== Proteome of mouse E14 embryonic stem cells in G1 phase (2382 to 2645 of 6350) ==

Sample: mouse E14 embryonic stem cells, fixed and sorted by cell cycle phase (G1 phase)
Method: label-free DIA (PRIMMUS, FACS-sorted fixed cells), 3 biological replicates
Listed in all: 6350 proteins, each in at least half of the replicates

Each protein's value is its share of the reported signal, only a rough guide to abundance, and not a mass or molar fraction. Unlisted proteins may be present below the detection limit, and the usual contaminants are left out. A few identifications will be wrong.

Transcriptional regulator QRICH1 (Qrich1) [Q3UA37]: 45 ppm
MOB kinase activator 2 (Mob2) [Q8VI63]: 45 ppm
Cation-independent mannose-6-phosphate receptor (Igf2r) [Q07113]: 45 ppm
Alsin (Als2) [Q920R0]: 45 ppm
Dynactin subunit 1 (Dctn1) [O08788]: 45 ppm
Histone deacetylase complex subunit SAP130 (Sap130) [Q8BIH0]: 45 ppm
3'(2'),5'-bisphosphate nucleotidase 1 (Bpnt1) [Q9Z0S1]: 45 ppm
Probable ATP-dependent RNA helicase DDX49 (Ddx49) [Q4FZF3]: 45 ppm
Krueppel-like factor 5 (Klf5) [Q9Z0Z7]: 45 ppm
WASH complex subunit 1 (Washc1) [Q8VDD8]: 45 ppm
Golgi membrane protein 1 (Golm1) [Q91XA2]: 45 ppm
NADH dehydrogenase [ubiquinone] iron-sulfur protein 6, mitochondrial (Ndufs6) [P52503]: 44 ppm
Arf-GAP domain and FG repeat-containing protein 1 (Agfg1) [Q8K2K6]: 44 ppm
Large ribosomal subunit protein uL23m (Mrpl23) [O35972]: 44 ppm
Core-binding factor subunit beta (Cbfb) [Q08024]: 44 ppm
E3 ubiquitin-protein ligase BRE1B (Rnf40) [Q3U319]: 44 ppm
Histone PARylation factor 1 (Hpf1) [Q8CFE2]: 44 ppm
Pre-mRNA-splicing factor CWC22 homolog (Cwc22) [Q8C5N3]: 44 ppm
Cytosolic Fe-S cluster assembly factor NUBP1 (Nubp1) [Q9R060]: 44 ppm
RNA-binding protein 7 (Rbm7) [Q9CQT2]: 44 ppm
Protein HIRA (Hira) [Q61666]: 44 ppm
Putative hydrolase DDAH2 (Ddah2) [Q99LD8]: 44 ppm
Major vault protein (Mvp) [Q9EQK5]: 44 ppm
Ubiquilin-2 (Ubqln2) [Q9QZM0]: 44 ppm
Chromatin assembly factor 1 subunit A (Chaf1a) [Q9QWF0]: 44 ppm
Deoxyribose-phosphate aldolase (Dera) [Q91YP3]: 44 ppm
CXXC motif containing zinc binding protein (Czib) [Q8BHG2]: 44 ppm
Exportin-4 (Xpo4) [Q9ESJ0]: 44 ppm
Protein SSXT (Ss18) [Q62280]: 44 ppm
Tyrosine-protein phosphatase non-receptor type 23 (Ptpn23) [Q6PB44]: 44 ppm
BTB/POZ domain-containing protein KCTD3 (Kctd3) [Q8BFX3]: 44 ppm, found in 2 of 3
Myeloid-associated differentiation marker (Myadm) [O35682]: 44 ppm
ATP-dependent RNA helicase DHX8 (Dhx8) [A2A4P0]: 44 ppm
CAAX prenyl protease 1 homolog (Zmpste24) [Q80W54]: 44 ppm
Lysine-specific demethylase 3B (Kdm3b) [Q6ZPY7]: 44 ppm
Ras-related protein Rab-33B (Rab33b) [O35963]: 44 ppm
Cell division control protein 6 homolog (Cdc6) [O89033]: 44 ppm
NADH dehydrogenase [ubiquinone] 1 beta subcomplex subunit 6 (Ndufb6) [Q3UIU2]: 44 ppm
Terminal uridylyltransferase 7 (Tut7) [Q5BLK4]: 44 ppm
E3 SUMO-protein ligase NSE2 (Nsmce2) [Q91VT1]: 44 ppm
Tubulin-specific chaperone C (Tbcc) [Q8VCN9]: 44 ppm
LIM domain-containing protein ajuba (Ajuba) [Q91XC0]: 44 ppm
Aspartate--tRNA ligase, mitochondrial (Dars2) [Q8BIP0]: 44 ppm
Probable ATP-dependent RNA helicase DHX40 (Dhx40) [Q6PE54]: 44 ppm
Vesicle-associated membrane protein-associated protein B (Vapb) [Q9QY76]: 44 ppm
Exocyst complex component 3 (Exoc3) [Q6KAR6]: 44 ppm
Chromatin target of PRMT1 protein (Chtop) [Q9CY57]: 43 ppm
Nuclear protein localization protein 4 homolog (Nploc4) [P60670]: 43 ppm
Influenza virus NS1A-binding protein homolog (Ivns1abp) [Q920Q8]: 43 ppm
Nuclear envelope pore membrane protein POM 121 (Pom121) [Q8K3Z9]: 43 ppm
Geranylgeranyl transferase type-2 subunit beta (Rabggtb) [P53612]: 43 ppm
Tubulin polymerization-promoting protein family member 3 (Tppp3) [Q9CRB6]: 43 ppm
Rabankyrin-5 (Ankfy1) [Q810B6]: 43 ppm
Tumor susceptibility gene 101 protein (Tsg101) [Q61187]: 43 ppm
Glutathione peroxidase 1 (Gpx1) [P11352]: 43 ppm
Serine/threonine-protein kinase PAK 4 (Pak4) [Q8BTW9]: 43 ppm
ER membrane protein complex subunit 1 (Emc1) [Q8C7X2]: 43 ppm
Flt3-interacting zinc finger protein 1 (Fiz1) [Q9WTJ4]: 43 ppm
Glutamine amidotransferase-like class 1 domain-containing protein 3, mitochondrial (Gatd3) [Q9D172]: 43 ppm
TBC domain-containing protein kinase-like protein (Tbck) [Q8BM85]: 43 ppm
Transcriptional enhancer factor TEF-1 (Tead1) [P30051]: 43 ppm
Kinesin light chain 2 (Klc2) [O88448]: 43 ppm
Homologous-pairing protein 2 homolog (Psmc3ip) [O35047]: 43 ppm
Serine/threonine-protein phosphatase 5 (Ppp5c) [Q60676]: 43 ppm
Acyl-CoA-binding protein (Dbi) [P31786]: 43 ppm
RNA binding protein fox-1 homolog 2 (Rbfox2) [Q8BP71]: 43 ppm
DNA replication complex GINS protein PSF2 (Gins2) [Q9D600]: 43 ppm
Large ribosomal subunit protein uL18m (Mrpl18) [Q9CQL5]: 43 ppm
Beta-hexosaminidase subunit beta (Hexb) [P20060]: 43 ppm
HBS1-like protein (Hbs1l) [Q69ZS7]: 43 ppm
Thymidine kinase, cytosolic (Tk1) [P04184]: 43 ppm
Kinesin-like protein KIF15 (Kif15) [Q6P9L6]: 43 ppm
Epidermal growth factor receptor kinase substrate 8 (Eps8) [Q08509]: 43 ppm
N-acetylgalactosamine kinase (Galk2) [Q68FH4]: 43 ppm
Importin-11 (Ipo11) [Q8K2V6]: 43 ppm
Centrin-2 (Cetn2) [Q9R1K9]: 43 ppm
Thymocyte nuclear protein 1 (Thyn1) [Q91YJ3]: 43 ppm
Pre-rRNA-processing protein TSR2 homolog (Tsr2) [Q8C8T8]: 43 ppm
Transcription initiation factor TFIID subunit 9 (Taf9) [Q8VI33]: 43 ppm
DNA repair protein XRCC1 (Xrcc1) [Q60596]: 43 ppm
Fidgetin-like protein 1 (Fignl1) [Q8BPY9]: 43 ppm
Phostensin (Ppp1r18) [Q8BQ30]: 43 ppm
DNA polymerase epsilon catalytic subunit A (Pole) [Q9WVF7]: 43 ppm
Saccharopine dehydrogenase-like oxidoreductase (Sccpdh) [Q8R127]: 43 ppm
Cyclin-dependent kinase 12 (Cdk12) [Q14AX6]: 43 ppm
Tether containing UBX domain for GLUT4 (Aspscr1) [Q8VBT9]: 43 ppm
Serine/threonine-protein phosphatase 4 regulatory subunit 2 (Ppp4r2) [Q0VGB7]: 43 ppm
Kinesin-like protein KIF20B (Kif20b) [Q80WE4]: 43 ppm
Serine/threonine-protein kinase Nek7 (Nek7) [Q9ES74]: 43 ppm
Protein kish-A (Tmem167a) [Q9CR64]: 43 ppm
Nucleolar MIF4G domain-containing protein 1 (Nom1) [Q3UFM5]: 42 ppm
BPTF-associated chromatin complex component 1 (Bacc1) [Q9DCT6]: 42 ppm
DNA repair protein RAD51 homolog 1 (Rad51) [Q08297]: 42 ppm
Phosphatidate cytidylyltransferase 2 (Cds2) [Q99L43]: 42 ppm
ADP-ribose glycohydrolase OARD1 (Oard1) [Q8R5F3]: 42 ppm
Small ribosomal subunit protein mS35 (Mrps35) [Q8BJZ4]: 42 ppm
Small ribosomal subunit protein mS40 (Mrps18b) [Q99N84]: 42 ppm
THO complex subunit 5 homolog (Thoc5) [Q8BKT7]: 42 ppm
Zinc finger CCCH domain-containing protein 14 (Zc3h14) [Q8BJ05]: 42 ppm
Small ribosomal subunit protein mS25 (Mrps25) [Q9D125]: 42 ppm
tRNA methyltransferase 10 homolog C (Trmt10c) [Q3UFY8]: 42 ppm
Ubiquitin-conjugating enzyme E2 A (Ube2a) [Q9Z255]: 42 ppm
BRCA2 and CDKN1A-interacting protein (Bccip) [Q9CWI3]: 42 ppm
DNA-directed RNA polymerase I subunit RPA34 (Polr1g) [Q76KJ5]: 42 ppm
NADH dehydrogenase [ubiquinone] 1 alpha subcomplex subunit 2 (Ndufa2) [Q9CQ75]: 42 ppm
Large ribosomal subunit protein uL1m (Mrpl1) [Q99N96]: 42 ppm
GTPase-activating protein and VPS9 domain-containing protein 1 (Gapvd1) [Q6PAR5]: 42 ppm
Lysine-specific demethylase 2A (Kdm2a) [P59997]: 42 ppm
Coatomer subunit gamma-2 (Copg2) [Q9QXK3]: 42 ppm
NADH dehydrogenase [ubiquinone] 1 alpha subcomplex subunit 3 (Ndufa3) [Q9CQ91]: 42 ppm
Spliceosome-associated protein CWC27 homolog (Cwc27) [Q3TKY6]: 42 ppm
G2 and S phase-expressed protein 1 (Gtse1) [Q8R080]: 42 ppm
DNA-directed RNA polymerase I subunit RPA1 (Polr1a) [O35134]: 42 ppm
Reticulocalbin-1 (Rcn1) [Q05186]: 42 ppm
Histone-lysine N-methyltransferase SMYD3 (Smyd3) [Q9CWR2]: 42 ppm
ATP-dependent RNA helicase SUPV3L1, mitochondrial (Supv3l1) [Q80YD1]: 42 ppm
Solute carrier family 12 member 2 (Slc12a2) [P55012]: 42 ppm
Vacuolar-sorting protein SNF8 (Snf8) [Q9CZ28]: 42 ppm
Transcription initiation factor TFIID subunit 2 (Taf2) [Q8C176]: 42 ppm
Cytosolic purine 5'-nucleotidase (Nt5c2) [Q3V1L4]: 42 ppm
Serine/arginine-rich splicing factor 4 (Srsf4) [Q8VE97]: 42 ppm
Isochorismatase domain-containing protein 1 (Isoc1) [Q91V64]: 42 ppm
Dystroglycan 1 (Dag1) [Q62165]: 42 ppm
Monocarboxylate transporter 4 (Slc16a3) [P57787]: 42 ppm
Zinc finger protein 106 (Znf106) [O88466]: 42 ppm
Creatine kinase U-type, mitochondrial (Ckmt1) [P30275]: 42 ppm
Glutathione S-transferase LANCL1 (Lancl1) [O89112]: 42 ppm
Ribonuclease P protein subunit p25 (Rpp25) [Q91WE3]: 42 ppm
Protein NDRG3 (Ndrg3) [Q9QYF9]: 41 ppm
RWD domain-containing protein 1 (Rwdd1) [Q9CQK7]: 41 ppm
Dihydropyrimidinase-related protein 1 (Crmp1) [P97427]: 41 ppm
Thymidylate synthase (Tyms) [P07607]: 41 ppm
Transmembrane protein 214 (Tmem214) [Q8BM55]: 41 ppm
Ras association domain-containing protein 2 (Rassf2) [Q8BMS9]: 41 ppm, found in 2 of 3
Vacuolar protein sorting-associated protein 28 homolog (Vps28) [Q9D1C8]: 41 ppm
Synaptosomal-associated protein 47 (Snap47) [Q8R570]: 41 ppm
Coiled-coil domain-containing protein 6 (Ccdc6) [D3YZP9]: 41 ppm
L-aminoadipate-semialdehyde dehydrogenase-phosphopantetheinyl transferase (Aasdhppt) [Q9CQF6]: 41 ppm
Nuclear receptor coactivator 5 (Ncoa5) [Q91W39]: 41 ppm
PDZ domain-containing protein GIPC1 (Gipc1) [Q9Z0G0]: 41 ppm
Calponin-2 (Cnn2) [Q08093]: 41 ppm
YLP motif-containing protein 1 (Ylpm1) [Q9R0I7]: 41 ppm
Peptidyl-tRNA hydrolase 2, mitochondrial (Ptrh2) [Q8R2Y8]: 41 ppm
Myeloid leukemia factor 2 (Mlf2) [Q99KX1]: 41 ppm
N-terminal Xaa-Pro-Lys N-methyltransferase 1 (Ntmt1) [Q8R2U4]: 41 ppm
Large ribosomal subunit protein bL19m (Mrpl19) [Q9D338]: 41 ppm
Nuclear receptor coactivator 4 (Ncoa4) [Q5U4H9]: 41 ppm
Deoxycytidylate deaminase (Dctd) [Q8K2D6]: 41 ppm
Tetratricopeptide repeat protein 12 (Ttc12) [Q8BW49]: 41 ppm
Glucose-induced degradation protein 8 homolog (Gid8) [Q9D7M1]: 41 ppm
Mitochondrial import inner membrane translocase subunit Tim8 A (Timm8a1) [Q9WVA2]: 41 ppm
TATA box-binding protein-associated factor RNA polymerase I subunit D (Taf1d) [Q9D4V4]: 41 ppm
Phosphatidylinositol 3-kinase catalytic subunit type 3 (Pik3c3) [Q6PF93]: 41 ppm
Tubulin beta-4A chain (Tubb4a) [Q9D6F9]: 41 ppm
General transcription factor 3C polypeptide 2 (Gtf3c2) [Q8BL74]: 41 ppm
Protein FAM83D (Fam83d) [Q9D7I8]: 41 ppm
Ubiquitin-like modifier-activating enzyme 6 (Uba6) [Q8C7R4]: 41 ppm
Omega-amidase NIT2 (Nit2) [Q9JHW2]: 41 ppm
Centromere/kinetochore protein zw10 homolog (Zw10) [O54692]: 41 ppm
Sequestosome-1 (Sqstm1) [Q64337]: 41 ppm
Target of Myb1 membrane trafficking protein (Tom1) [O88746]: 41 ppm
N-terminal kinase-like protein (Scyl1) [Q9EQC5]: 41 ppm
Acetyl-CoA acetyltransferase, mitochondrial (Acat1) [Q8QZT1]: 41 ppm
Polyhomeotic-like protein 1 (Phc1) [Q64028]: 41 ppm
Golgi reassembly-stacking protein 2 (Gorasp2) [Q99JX3]: 41 ppm
Bifunctional 3'-phosphoadenosine 5'-phosphosulfate synthase 1 (Papss1) [Q60967]: 41 ppm
3-hydroxyisobutyrate dehydrogenase, mitochondrial (Hibadh) [Q99L13]: 40 ppm
Ubiquitin-conjugating enzyme E2 Q1 (Ube2q1) [Q7TSS2]: 40 ppm
Core histone macro-H2A.2 (Macroh2a2) [Q8CCK0]: 40 ppm
DNA-directed RNA polymerase I subunit RPA49 (Polr1e) [Q8K202]: 40 ppm
EARP and GARP complex-interacting protein 1 (Eipr1) [Q8K0G5]: 40 ppm
Esterase OVCA2 (Ovca2) [Q9D7E3]: 40 ppm
Integrator complex subunit 5 (Ints5) [Q8CHT3]: 40 ppm
Selenide, water dikinase 1 (Sephs1) [Q8BH69]: 40 ppm
Bromodomain-containing protein 3 (Brd3) [Q8K2F0]: 40 ppm
Poly(A)-specific ribonuclease PARN (Parn) [Q8VDG3]: 40 ppm
1-phosphatidylinositol 4,5-bisphosphate phosphodiesterase eta-1 (Plch1) [Q4KWH5]: 40 ppm
S1 RNA-binding domain-containing protein 1 (Srbd1) [Q497V5]: 40 ppm
Negative elongation factor A (Nelfa) [Q8BG30]: 40 ppm
LIM and senescent cell antigen-like-containing domain protein 1 (Lims1) [Q99JW4]: 40 ppm
Oocyte-expressed protein homolog (Ooep) [Q9CWE6]: 40 ppm
Cell death regulator Aven (Aven) [Q9D9K3]: 40 ppm
Serine/threonine-protein phosphatase 2A 56 kDa regulatory subunit gamma isoform (Ppp2r5c) [Q60996]: 40 ppm
Enhancer of mRNA-decapping protein 3 (Edc3) [Q8K2D3]: 40 ppm
Amine oxidase [flavin-containing] A (Maoa) [Q64133]: 40 ppm
cAMP-dependent protein kinase catalytic subunit beta (Prkacb) [P68181]: 40 ppm
Polypeptide N-acetylgalactosaminyltransferase 2 (Galnt2) [Q6PB93]: 40 ppm
Protein unc-45 homolog A (Unc45a) [Q99KD5]: 40 ppm
tRNA (adenine(58)-N(1))-methyltransferase non-catalytic subunit TRM6 (Trmt6) [Q8CE96]: 40 ppm
MHC class II regulatory factor RFX1 (Rfx1) [P48377]: 40 ppm
Isochorismatase domain-containing protein 2A (Isoc2a) [P85094]: 40 ppm
Chromodomain-helicase-DNA-binding protein 1 (Chd1) [P40201]: 40 ppm
Origin recognition complex subunit 5 (Orc5) [Q9WUV0]: 40 ppm
Rab GDP dissociation inhibitor alpha (Gdi1) [P50396]: 40 ppm
Band 4.1-like protein 1 (Epb41l1) [Q9Z2H5]: 40 ppm
Syntaxin-8 (Stx8) [O88983]: 40 ppm
DNA polymerase delta subunit 2 (Pold2) [O35654]: 40 ppm
Histone acetyltransferase p300 (Ep300) [B2RWS6]: 40 ppm
Transmembrane protein 43 (Tmem43) [Q9DBS1]: 40 ppm
Diablo IAP-binding mitochondrial protein (Diablo) [Q9JIQ3]: 40 ppm
Kinetochore protein Spc24 (Spc24) [Q9D083]: 40 ppm
Protein ARK2N (Ark2n) [Q8BH50]: 40 ppm
Sickle tail protein (Skt) [A2AQ25]: 40 ppm
ADP-ribosylation factor GTPase-activating protein 1 (Arfgap1) [Q9EPJ9]: 40 ppm
tRNA (guanine-N(7)-)-methyltransferase non-catalytic subunit WDR4 (Wdr4) [Q9EP82]: 40 ppm
RNA-binding protein 5 (Rbm5) [Q91YE7]: 40 ppm
UDP-N-acetylhexosamine pyrophosphorylase-like protein 1 (Uap1l1) [Q3TW96]: 40 ppm
HCLS1-binding protein 3 (Hs1bp3) [Q3TC93]: 40 ppm
Mitochondrial Rho GTPase 2 (Rhot2) [Q8JZN7]: 39 ppm
Exosome complex exonuclease RRP42 (Exosc7) [Q9D0M0]: 39 ppm
Protocadherin beta-14 (Pcdhb14) [Q6PB90]: 39 ppm, found in 2 of 3
STE20-like serine/threonine-protein kinase (Slk) [O54988]: 39 ppm
Gamma-soluble NSF attachment protein (Napg) [Q9CWZ7]: 39 ppm
Enoyl-CoA hydratase domain-containing protein 2, mitochondrial (Echdc2) [Q3TLP5]: 39 ppm
E3 ubiquitin-protein ligase RNF181 (Rnf181) [Q9CY62]: 39 ppm
F-box-like/WD repeat-containing protein TBL1XR1 (Tbl1xr1) [Q8BHJ5]: 39 ppm
Mitochondrial import inner membrane translocase subunit TIM14 (Dnajc19) [Q9CQV7]: 39 ppm
2-(3-amino-3-carboxypropyl)histidine synthase subunit 2 (Dph2) [Q9CR25]: 39 ppm
Integrator complex subunit 7 (Ints7) [Q7TQK1]: 39 ppm
Retinoblastoma-binding protein 5 (Rbbp5) [Q8BX09]: 39 ppm
Death domain-containing membrane protein NRADD (Nradd) [Q8CJ26]: 39 ppm
ATP-binding cassette sub-family B member 6 (Abcb6) [Q9DC29]: 39 ppm
Double-stranded RNA-binding protein Staufen homolog 1 (Stau1) [Q9Z108]: 39 ppm
Stromal cell-derived factor 2-like protein 1 (Sdf2l1) [Q9ESP1]: 39 ppm
40S small subunit processome assembly factor 1 (Fsaf1) [Q8CIL4]: 39 ppm
Protoporphyrinogen oxidase (Ppox) [P51175]: 39 ppm
ATP-dependent DNA helicase DDX31 (Ddx31) [Q6NZQ2]: 39 ppm
Medium-chain acyl-CoA ligase ACSF2, mitochondrial (Acsf2) [Q8VCW8]: 39 ppm
Probable JmjC domain-containing histone demethylation protein 2C (Jmjd1c) [Q69ZK6]: 39 ppm
Calcium-binding and coiled-coil domain-containing protein 1 (Calcoco1) [Q8CGU1]: 39 ppm
Translation initiation factor eIF2 assembly protein (Cdc123) [Q8CII2]: 39 ppm
RNA polymerase-associated protein RTF1 homolog (Rtf1) [A2AQ19]: 39 ppm
E3 ubiquitin-protein ligase ARIH2 (Arih2) [Q9Z1K6]: 39 ppm
Large ribosomal subunit protein mL44 (Mrpl44) [Q9CY73]: 39 ppm
Regulator of nonsense transcripts 2 (Upf2) [A2AT37]: 39 ppm
Cohesin subunit SA-2 (Stag2) [O35638]: 39 ppm
NEDD4-binding protein 1 (N4bp1) [Q6A037]: 39 ppm
AP-1 complex subunit sigma-1A (Ap1s1) [P61967]: 39 ppm
Peptidyl-prolyl cis-trans isomerase-like 4 (Ppil4) [Q9CXG3]: 39 ppm
Protein transport protein Sec16A (Sec16a) [E9QAT4]: 39 ppm
Protein MTSS 1 (Mtss1) [Q8R1S4]: 39 ppm
Developmental pluripotency-associated protein 2 (Dppa2) [Q9CWH0]: 38 ppm
Traf2 and NCK-interacting protein kinase (Tnik) [P83510]: 38 ppm, found in 2 of 3
Anaphase-promoting complex subunit 1 (Anapc1) [P53995]: 38 ppm
Integrator complex subunit 6 (Ints6) [Q6PCM2]: 38 ppm
Pyridoxal-dependent decarboxylase domain-containing protein 1 (Pdxdc1) [Q99K01]: 38 ppm
Methylosome subunit pICln (Clns1a) [Q61189]: 38 ppm
Lymphokine-activated killer T-cell-originated protein kinase (Pbk) [Q9JJ78]: 38 ppm
Ribonuclease P protein subunit p38 (Rpp38) [Q80UU2]: 38 ppm
Delta-1-pyrroline-5-carboxylate synthase (Aldh18a1) [Q9Z110]: 38 ppm
Probable ATP-dependent RNA helicase DDX28 (Ddx28) [Q9CWT6]: 38 ppm
Small ribosomal subunit protein uS7m (Mrps7) [Q80X85]: 38 ppm
Protein transport protein Sec23A (Sec23a) [Q01405]: 38 ppm
Mitochondrial import inner membrane translocase subunit Tim10 (Timm10) [P62073]: 38 ppm
Zinc finger protein 532 (Znf532) [Q6NXK2]: 38 ppm
Adipocyte plasma membrane-associated protein (Apmap) [Q9D7N9]: 38 ppm
BRD4-interacting chromatin-remodeling complex-associated protein-like (Bicral) [Q8CHH5]: 38 ppm
ORM1-like protein 2 (Ormdl2) [Q9CQZ0]: 38 ppm
Zinc finger protein 706 (Znf706) [Q9D115]: 38 ppm
Eukaryotic translation initiation factor 4E transporter (Eif4enif1) [Q9EST3]: 38 ppm
DNA topoisomerase 3-beta-1 (Top3b) [Q9Z321]: 38 ppm
Ras-related protein Rab-4B (Rab4b) [Q91ZR1]: 38 ppm
Oligoribonuclease, mitochondrial (Rexo2) [Q9D8S4]: 38 ppm
Ribosomal RNA-processing protein 8 (Rrp8) [Q9DB85]: 38 ppm